## RPS21 (Small ribosomal subunit protein eS21) in Homo sapiens (entries 1 to 292 of 1170)

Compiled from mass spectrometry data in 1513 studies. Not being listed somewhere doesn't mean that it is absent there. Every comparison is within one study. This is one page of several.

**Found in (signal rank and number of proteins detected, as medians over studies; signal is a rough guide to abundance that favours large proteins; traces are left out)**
HMEC-1 cells [no. 62 of 3300 (1 study)]
Huh-7 Lunet cells [no. 57 of 2700 (1 study)]
OPM-2 cells [no. 100 of 8100 (1 study)]
QBI-293 cells [no. 110 of 7000 (1 study)]
LP-1 cells [no. 120 of 8100 (1 study)]
NT2 cells [no. 110 of 6100 (2 studies, 89 to 120)]
MFM223 and MDA-MB-231 cells [no. 120 of 6900 (1 study)]
trophectoderm-like cells [no. 140 of 8600 (1 study)]
endothelial colony forming cells [no. 140 of 8300 (1 study)]
AC16 cells [no. 130 of 6500 (2 studies)]
colon cancer cells [no. 130 of 6100 (1 study)]
ES-2 cells [no. 110 of 4800 (1 study)]
Flp-In 293 cells [no. 140 of 7700 (1 study)]
lymphoma cell lines [no. 160 of 9100 (1 study)]
IGROV1 cells [no. 120 of 5200 (1 study)]
HCC1937 cells [no. 120 of 4100 (1 study)]
SK-BR-3 cells [no. 140 of 5600 (3 studies, 54 to 3500)]
lung adenocarcinoma cells [no. 140 of 5600 (3 studies, 110 to 430)]
SCC-25 cells [no. 110 of 3300 (1 study)]
EBC-1 cells [no. 140 of 5000 (2 studies, 130 to 140)]
double-positive cells [no. 150 of 5800 (1 study)]
pluripotent stem cells [no. 150 of 5600 (1 study)]
OVSAHO cells [no. 140 of 5000 (1 study)]
mobilized peripheral blood CD34+ cells [no. 180 of 8300 (1 study)]
BLM cells [no. 180 of 7700 (1 study)]
MD55A3 cells [no. 180 of 7700 (1 study)]
A2780 cells [no. 160 of 6100 (4 studies, 99 to 220)]
telencephalic organoids [no. 160 of 5900 (1 study)]
melanoma tumor [no. 110 of 2700 (1 study)]
NCI-H660 cells [no. 200 of 9500 (1 study)]
HSC-6 cells [no. 120 of 3200 (1 study)]
HK-2 cells [no. 140 of 4600 (2 studies, 88 to 190)]
SK-MEL-147 cells [no. 180 of 8000 (1 study)]
hESC-derived organoids [no. 180 of 7200 (1 study)]
Merkel cell carcinoma xenograft tumor (Homo sapiens with Mus musculus) [no. 220 of 11000 (1 study)]
iPSC-derived midbrain progenitor cells [no. 180 of 6700 (1 study)]
NIH:OVCAR-3 cells [no. 150 of 4900 (1 study)]
B-ALL cells [no. 96 of 1800 (1 study)]
DU145 cells [no. 180 of 6200 (2 studies, 100 to 260)]
neurons [no. 170 of 5800 (1 study)]
JHOC-5 cells [no. 190 of 6900 (2 studies, 120 to 250)]
A375R cells [no. 170 of 5600 (1 study)]
CHME3 cells [no. 140 of 3800 (1 study)]
Huh7 cells (Homo sapiens with Poliovirus) [no. 98 of 1800 (1 study)]
A431 cells [no. 180 of 6200 (4 studies, 28 to 210)]
skin organoid epidermis [no. 200 of 7100 (1 study)]
Huh7 cells (Homo sapiens with Zika virus) [no. 100 of 1800 (1 study)]
HEK293 Flp-In cells [no. 220 of 8400 (1 study)]
leukemic stem/progenitor cells [no. 220 of 7800 (1 study)]
BE(2)-C cells [no. 190 of 5400 (2 studies, 150 to 220)]
cardiac endothelial cells [no. 230 of 8400 (1 study)]
BeWo b30 cells [no. 160 of 4000 (1 study)]
induced hepatocytes [no. 200 of 5900 (1 study)]
OCI cells [no. 140 of 2900 (1 study)]
Huh7 cells (Homo sapiens with Dengue virus) [no. 110 of 1800 (1 study)]
brain endothelial cells [no. 240 of 8500 (1 study)]
NCI-H23 cells [no. 200 of 5400 (2 studies, 160 to 230)]
KURAMOCHI cells [no. 190 of 5100 (1 study)]
rectal cancer [no. 170 of 4000 (1 study)]
Jurkat cells [no. 200 of 5000 (20 studies, middle half 150 to 390)]
LS174T cells [no. 190 of 4700 (2 studies)]
kidney endothelial cells [no. 260 of 8500 (1 study)]
H460 cells [no. 190 of 4800 (2 studies, 180 to 210)]
AMO-1 cells [no. 180 of 3900 (2 studies, 86 to 270)]
H1299 cells [no. 240 of 7300 (3 studies, 89 to 320)]
LX-2 cells [no. 250 of 7300 (2 studies, 130 to 360)]
RPMI-8226 cells [no. 200 of 4900 (3 studies, 170 to 840)]
cholangiocytes [no. 260 of 7500 (1 study)]
HEL cells [no. 220 of 5500 (1 study)]
SK-N-BE(2)-C cells [no. 210 of 4700 (1 study)]
lung endothelial cells [no. 280 of 8500 (1 study)]
SK-OV-3 cells [no. 180 of 3400 (6 studies, 9 to 1000)]
ChiPS4 cells [no. 190 of 3900 (1 study)]
liver endothelial cells [no. 290 of 8400 (1 study)]
HT-29 cells [no. 270 of 7100 (6 studies, 190 to 1500)]
NLF cells [no. 190 of 3600 (1 study)]
OMM2.5 cells [no. 190 of 3400 (1 study)]
LPS141 cells [no. 270 of 6600 (1 study)]
CaOV3 cells [no. 230 of 5000 (1 study)]
prostate cancer organoids [no. 280 of 7100 (1 study)]
stratum corneum [no. 200 of 3500 (1 study)]
HEK293A cells [no. 220 of 4400 (1 study)]
pericytes (Homo sapiens with Human immunodeficiency virus 1 with Severe acute respiratory syndrome coronavirus 2) [no. 270 of 6500 (1 study)]
blood outgrowth endothelial cells [no. 310 of 8300 (1 study)]
aortic smooth muscle cells [no. 240 of 5300 (1 study)]
Ramos cells [no. 230 of 4500 (5 studies, 180 to 320)]
motor cortex [no. 190 of 3000 (1 study)]
NBL-S cells [no. 220 of 3900 (1 study)]
HD-MB03 cells [no. 230 of 4300 (2 studies, 130 to 330)]
SK-MEL-2 cells [no. 280 of 6600 (1 study)]
OVCAR-3 cells [no. 300 of 7300 (3 studies, 290 to 1000)]
pericytes (Homo sapiens with Severe acute respiratory syndrome coronavirus 2) [no. 280 of 6500 (1 study)]
intestine [no. 170 of 2400 (2 studies, 130 to 220)]
iPSC-derived midbrain dopaminergic neurons [no. 290 of 6800 (2 studies, 110 to 470)]
SK-MEL-239 cells [no. 240 of 4700 (1 study)]
MM.1S cells [no. 270 of 5600 (8 studies, middle half 190 to 570)]
IMR-90 cells [no. 320 of 7500 (1 study)]
DKFZ-BT40 cells [no. 280 of 5600 (1 study)]
HMy2.C1R cells [no. 320 of 7700 (1 study)]
SW48 cells [no. 220 of 3400 (1 study)]
esophagus [no. 250 of 4600 (4 studies, 170 to 1100)]
iPSC-derived dopaminergic neurons [no. 350 of 8800 (1 study)]
LUHMES cells [no. 260 of 4700 (2 studies, 150 to 370)]
microglia [no. 320 of 7200 (1 study)]
H1975 cells [no. 210 of 3000 (1 study)]
teratoma [no. 220 of 3400 (1 study)]
stem cell-derived islets [no. 260 of 4700 (1 study)]
SNU-387 cells [no. 300 of 6300 (2 studies, 160 to 450)]
HBEC3-KT cells [no. 260 of 4600 (1 study)]
MV4-11 cells [no. 300 of 6300 (6 studies, 35 to 460)]
hTERT RPE-1 cells [no. 320 of 7100 (3 studies, 270 to 1800)]
adipose-derived stem cells [no. 220 of 3100 (1 study)]
OVCAR-8 cells [no. 300 of 6000 (3 studies, 260 to 2900)]
pelvis [no. 290 of 5400 (1 study)]
chorionic villus [no. 100 of 680 (1 study)]
T-REx-293 cells [no. 330 of 7100 (2 studies, 310 to 350)]
colorectal adenoma [no. 280 of 5200 (2 studies, 240 to 330)]
epidermis of skin equivalent [no. 240 of 3700 (1 study)]
neuroepithelial stem cells [no. 220 of 3200 (1 study)]
CD34+ hematopoietic stem/progenitor cells [no. 330 of 7000 (1 study)]
testicular peritubular cells [no. 200 of 2600 (2 studies, 170 to 230)]
SH-SY5Y cells [no. 340 of 7100 (15 studies, middle half 180 to 560)]
K562 cells [no. 310 of 5900 (23 studies, middle half 190 to 630)]
H441 cells [no. 350 of 7600 (3 studies, 190 to 750)]
A375 cells [no. 310 of 5800 (15 studies, middle half 200 to 460)]
SEM cells [no. 370 of 8100 (1 study)]
skin fibroblasts [no. 280 of 4400 (7 studies, 26 to 920)]
HAP1 cells [no. 350 of 7000 (12 studies, middle half 210 to 780)]
SIG-M5 cells [no. 320 of 5800 (1 study)]
pancreatic ductal adenocarcinoma xenograft (Homo sapiens with Mus musculus) [no. 220 of 2800 (1 study)]
BJ-5ta cells [no. 340 of 6400 (1 study)]
bone marrow mesenchymal progenitor cells [no. 250 of 3500 (1 study)]
brain microvascular endothelial cells [no. 300 of 4900 (5 studies, 270 to 890)]
Burkitt lymphoma tumor [no. 300 of 4900 (1 study)]
A549-ACE2 cells (Homo sapiens with Severe acute respiratory syndrome-related coronavirus) [no. 330 of 5700 (1 study)]
pancreatic stellate cells [no. 140 of 1000 (1 study)]
NCI-H292 cells [no. 200 of 2000 (1 study)]
chronic lymphocytic leukemia cells [no. 280 of 4000 (2 studies, 250 to 320)]
SET-2 cells [no. 340 of 5900 (1 study)]
intestinal organoid monolayers (Homo sapiens with microbial community) [no. 350 of 6300 (1 study)]
NCI-H2030 cells [no. 340 of 5600 (2 studies, 290 to 390)]
SD-1 cells [no. 340 of 5700 (1 study)]
melanoma [no. 390 of 7300 (3 studies, 130 to 2300)]
MDA-MB-415 cells [no. 300 of 4000 (1 study)]
A1847 cells [no. 310 of 4400 (1 study)]
OCI-AML2 cells [no. 340 of 5200 (2 studies, 320 to 360)]
embryonic stem cells [no. 400 of 7100 (6 studies, 130 to 910)]
CCRF-CEM cells [no. 280 of 3600 (1 study)]
olfactory neuroepithelial cells [no. 260 of 2900 (1 study)]
head and neck squamous cell carcinoma tumor [no. 460 of 9200 (1 study)]
choroid plexus organoids [no. 380 of 6300 (1 study)]
amniotic fluid cells [no. 250 of 2700 (1 study)]
blastocyst [no. 370 of 5800 (1 study)]
OCI-AML5 cells [no. 370 of 5900 (1 study)]
prostate cancer cells [no. 440 of 8400 (2 studies, 290 to 600)]
umbilical vein endothelial cells [no. 310 of 4100 (6 studies, 250 to 540)]
A549-ACE2 cells [no. 370 of 5700 (3 studies, 370 to 1100)]
Expi293F cells [no. 280 of 3400 (1 study)]
IMR-32 cells [no. 280 of 3200 (1 study)]
A549-ACE2 cells (Homo sapiens with Severe acute respiratory syndrome coronavirus 2) [no. 370 of 5700 (3 studies, 330 to 1200)]
Panc-1 cells [no. 370 of 5600 (8 studies, middle half 240 to 400)]
Huh7 xenograft tumor (Homo sapiens with Mus musculus) [no. 330 of 4400 (1 study)]
Huh7 cells [no. 410 of 6900 (13 studies, middle half 200 to 1100)]
HEL92.1.7 cells [no. 380 of 5800 (1 study)]
H1792 cells [no. 270 of 2900 (1 study)]
skin-derived mast cells [no. 320 of 4100 (1 study)]
gingival fibroblasts (Homo sapiens with Human alphaherpesvirus 1) [no. 360 of 5200 (1 study)]
H9 embryonic stem cells [no. 340 of 4600 (1 study)]
MOLT-16 cells [no. 290 of 3400 (1 study)]
activated CD4+ T cells [no. 300 of 3400 (1 study)]
trophectoderm stem cells [no. 280 of 3000 (1 study)]
aortic endothelial cells [no. 400 of 6100 (2 studies, 230 to 570)]
SK-N-BE(2) cells [no. 420 of 6600 (2 studies, 86 to 750)]
PC-3 cells [no. 420 of 6600 (8 studies, middle half 350 to 700)]
HEK293 cells [no. 380 of 5500 (50 studies, middle half 240 to 660)]
tumor-associated macrophages [no. 350 of 4700 (2 studies, 250 to 460)]
articular chondrocytes [no. 330 of 4000 (2 studies, 320 to 340)]
OCI-AML3 cells [no. 340 of 4300 (3 studies, 300 to 510)]
HEK293T cells [no. 360 of 4700 (48 studies, middle half 200 to 610)]
iPSC-derived cardiomyocyte differentiation culture [no. 350 of 4400 (1 study)]
LNCaP cells [no. 410 of 6000 (7 studies, 30 to 2900)]
gastric cancer cell lines [no. 460 of 7500 (1 study)]
HUVEC-CS cells [no. 420 of 5900 (1 study)]
brain organoids (Homo sapiens with Oropouche virus) [no. 390 of 5200 (1 study)]
NT2-D1 cells [no. 380 of 4800 (1 study)]
THP-1 cells (Homo sapiens with Mycobacterium marinum) [no. 300 of 3100 (1 study)]
HepG2 cells [no. 420 of 5800 (21 studies, middle half 270 to 740)]
DAOY cells [no. 420 of 5900 (2 studies, 260 to 590)]
induced pluripotent stem cells [no. 470 of 7200 (19 studies, middle half 220 to 820)]
spleen [no. 320 of 3200 (1 study)]
H1944 cells [no. 290 of 2700 (1 study)]
AC16 cells (Homo sapiens with Severe acute respiratory syndrome coronavirus 2) [no. 370 of 4400 (1 study)]
sensorimotor cortex [no. 320 of 3200 (1 study)]
A549 cells [no. 440 of 6200 (30 studies, middle half 300 to 690)]
tumor pericytes [no. 420 of 5600 (1 study)]
HPNE cells [no. 400 of 4900 (1 study)]
HEK293T cells (Homo sapiens with Severe acute respiratory syndrome coronavirus 2) [no. 410 of 5200 (1 study)]
KG-1a cells [no. 440 of 6000 (1 study)]
middle temporal gyrus [no. 320 of 3200 (1 study)]
coronary artery endothelial cells [no. 360 of 3900 (4 studies, 33 to 1200)]
HCT116 cells [no. 400 of 4900 (33 studies, middle half 220 to 900)]
P12-ICHIKAWA cells [no. 330 of 3300 (1 study)]
Mono-Mac-6 cells [no. 440 of 6000 (1 study)]
dermal fibroblasts [no. 420 of 5300 (10 studies, middle half 220 to 630)]
umbilical cord blood [no. 270 of 2200 (1 study)]
jejunal enteroids [no. 470 of 6700 (1 study)]
SKM-1 cells [no. 450 of 6000 (1 study)]
RD cells [no. 510 of 7700 (2 studies, 480 to 540)]
WM239A cells [no. 490 of 7200 (1 study)]
EOL-1 cells [no. 440 of 5900 (1 study)]
vertebra [no. 440 of 5700 (1 study)]
HGEK-16 gingival keratinocytes (Homo sapiens with Aggregatibacter aphrophilus with Aggregatibacter actinomycetemcomitans) [no. 340 of 3300 (1 study)]
HPDE cells [no. 300 of 2500 (1 study)]
SKOV3-IP1 cells [no. 470 of 6300 (1 study)]
CD4+ T cells [no. 430 of 5200 (4 studies, 390 to 510)]
cortex-derived Silk-Ovarioids [no. 140 of 580 (1 study)]
pancreas [no. 360 of 3600 (6 studies, 150 to 2600)]
iPSC-derived myoblasts [no. 450 of 5700 (1 study)]
OV81.2 cells [no. 510 of 7200 (1 study)]
DKFZ-BT66 cells [no. 450 of 5700 (1 study)]
THP-1 macrophages [no. 380 of 4000 (10 studies, middle half 170 to 480)]
HaCaT cells [no. 290 of 2300 (10 studies, middle half 200 to 450)]
GSC456 glioblastoma stem cells [no. 500 of 7000 (1 study)]
MIA PaCa-2 cells [no. 430 of 5100 (13 studies, middle half 390 to 620)]
ovary [no. 370 of 3600 (2 studies, 200 to 540)]
AML cells [no. 470 of 5800 (4 studies, 50 to 2500)]
thyroid gland [no. 390 of 4000 (3 studies, 380 to 1100)]
SW620 cells [no. 440 of 5000 (6 studies, 140 to 810)]
aortic valve [no. 380 of 3800 (1 study)]
KG-1 cells [no. 480 of 6000 (1 study)]
cardiac microtissue [no. 360 of 3300 (1 study)]
monocytes [no. 360 of 3400 (2 studies, 310 to 420)]
ECRF24 cells [no. 360 of 3300 (1 study)]
LNCaP AI cells [no. 510 of 6700 (1 study)]
MDA-MB-231 cells [no. 410 of 4300 (38 studies, middle half 300 to 770)]
ACHN cells [no. 370 of 3400 (1 study)]
intrahepatic cholangiocarcinoma cell lines [no. 320 of 2700 (1 study)]
DLD-1 cells [no. 390 of 3800 (9 studies, middle half 260 to 420)]
HSB-2 cells [no. 360 of 3300 (1 study)]
RMG-1 cells [no. 320 of 2500 (1 study)]
H4 neuroglioma cells [no. 370 of 3500 (1 study)]
ovarian tumor [no. 540 of 7300 (3 studies, 260 to 640)]
MCF7 cells [no. 410 of 4200 (34 studies, middle half 160 to 710)]
liver metastasis [no. 530 of 7000 (1 study)]
HL-60 cells [no. 430 of 4600 (6 studies, 80 to 2100)]
pancreatic islets [no. 440 of 4700 (3 studies, 310 to 990)]
kidney organoids [no. 400 of 3800 (2 studies, 310 to 480)]
PEER cells [no. 370 of 3400 (1 study)]
iPSC-derived podocytes [no. 370 of 3400 (1 study)]
MEG-01 cells [no. 550 of 7300 (2 studies, 84 to 1000)]
143B cells [no. 440 of 4500 (1 study)]
U251 cells [no. 480 of 5400 (3 studies, 370 to 740)]
thymus [no. 360 of 3100 (1 study)]
MM6 cells [no. 500 of 5900 (1 study)]
HGEK-16 gingival keratinocytes [no. 360 of 3100 (1 study)]
BT40 cells [no. 450 of 4600 (1 study)]
ALL-SIL cells [no. 380 of 3300 (1 study)]
frontal lobe [no. 360 of 3000 (1 study)]
circulating osteoprogenitor cells [no. 360 of 2900 (1 study)]
HT-1080 cells [no. 470 of 5000 (5 studies, 130 to 1900)]
22Rv1 cells [no. 480 of 5100 (9 studies, middle half 380 to 600)]
HGEK-16 gingival keratinocytes (Homo sapiens with Aggregatibacter actinomycetemcomitans) [no. 390 of 3300 (1 study)]
SK-N-SH cells (Homo sapiens with West Nile virus) [no. 380 of 3200 (1 study)]
SeAx cells [no. 400 of 3500 (1 study)]
HPAF-II cells [no. 350 of 2700 (3 studies, 75 to 640)]
N/TERT keratinocytes [no. 470 of 4700 (1 study)]
NCI-H1975 cells [no. 510 of 5500 (2 studies, 190 to 820)]
hematopoietic stem cells [no. 400 of 3500 (1 study)]
H226 cells [no. 390 of 3100 (1 study)]
RH36 cells [no. 450 of 4300 (1 study)]
liver sinusoidal endothelial cells [no. 570 of 6800 (1 study)]
SU-DIPGXIII cells [no. 360 of 2600 (1 study)]
MOLM-13 cells [no. 480 of 4800 (4 studies, 250 to 640)]
mesenchymal stem cells [no. 480 of 4800 (4 studies, 310 to 970)]
neural progenitor cells [no. 440 of 4000 (6 studies, 190 to 1000)]
BxPC-3 cells [no. 410 of 3300 (3 studies, 370 to 410)]
inner limiting membrane [no. 180 of 670 (1 study)]
HSMM-C3 cells [no. 450 of 4100 (1 study)]
keratinocytes [no. 450 of 4100 (6 studies, 81 to 540)]
NCI-H1650 cells [no. 410 of 3300 (1 study)]
NB1 cells [no. 640 of 8300 (2 studies, 460 to 830)]
honeycomb cyst airway [no. 420 of 3500 (1 study)]
KGN cells [no. 450 of 4100 (3 studies, 340 to 780)]
Caki-1 cells [no. 340 of 2200 (3 studies, 330 to 450)]
colon goblet cells [no. 590 of 6800 (1 study)]
KARPAS-45 cells [no. 420 of 3400 (1 study)]
primary hepatocytes [no. 500 of 4900 (3 studies, 470 to 690)]
Hs 766T cells [no. 350 of 2400 (2 studies, 320 to 380)]
cardiac organoids [no. 520 of 5200 (2 studies, 480 to 570)]
SK-N-SH cells [no. 420 of 3300 (1 study)]
trophoblast stem cells [no. 520 of 5200 (2 studies, 80 to 970)]
SUM159PT cells [no. 540 of 5600 (6 studies, 120 to 3200)]